Title: ubiquitin-conjugating enzyme E2N (UBE2N), Equus caballus

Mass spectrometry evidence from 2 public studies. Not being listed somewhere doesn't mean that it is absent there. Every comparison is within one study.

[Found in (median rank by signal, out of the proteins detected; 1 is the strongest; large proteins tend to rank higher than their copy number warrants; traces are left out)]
• left atrium  no. 360 of 4500 (1 study)
• right atrium  no. 400 of 4800 (1 study)
• right ventricle  no. 400 of 4600 (1 study)
• left ventricle  no. 430 of 4500 (1 study)
• dental pulp  no. 440 of 880 (1 study)